Title: Cldn23, Claudin-23 in Mus musculus

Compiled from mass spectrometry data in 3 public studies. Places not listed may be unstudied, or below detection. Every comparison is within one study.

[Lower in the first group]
* CRM12 C. rodentium-attached cells (6 dpi) vs uninfected [EpCAM+ colonic epithelial cells sorted from distal colon of C57BL/6 mice]: 1.4× (n=3)
* NMDA-induced chemical LTD vs untreated [primary cortical neurons cultured from E16.5 C57BL/6 mouse embryos]: 1.9× (n=4)

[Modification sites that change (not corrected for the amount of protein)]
* Y209 phosphotyrosine (Q9D7D7): Fgfr2 lacking exon 18 vs full-length Fgfr2 [mouse NMuMG mammary epithelial cells stably expressing the indicated construct]: 4.8× higher (n=3)